LAMA3 (Laminin subunit alpha 3), Sus scrofa

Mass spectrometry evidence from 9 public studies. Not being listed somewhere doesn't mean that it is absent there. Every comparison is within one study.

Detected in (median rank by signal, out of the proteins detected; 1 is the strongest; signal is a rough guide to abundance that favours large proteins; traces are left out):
anterior pituitary cells  no. 60 of 6400 (1 study)
lung  no. 1300 of 4600 (1 study)
lung lower lobe  no. 1300 of 3200 (1 study)
vocal fold  no. 990 of 1600 (1 study)
lung upper lobe  no. 1600 of 2900 (1 study)
breast  no. 1500 of 2200 (1 study)
pancreatic ductal organoids  no. 2900 of 8300 (1 study)
lung  no. 2100 of 4200 (2 studies, 1200 to 3100)
endometrium  no. 2600 of 5100 (1 study)

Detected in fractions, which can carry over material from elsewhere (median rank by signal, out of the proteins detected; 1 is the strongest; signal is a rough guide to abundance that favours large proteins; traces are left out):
breast, decellularized extracellular matrix  no. 200 of 1300 (1 study)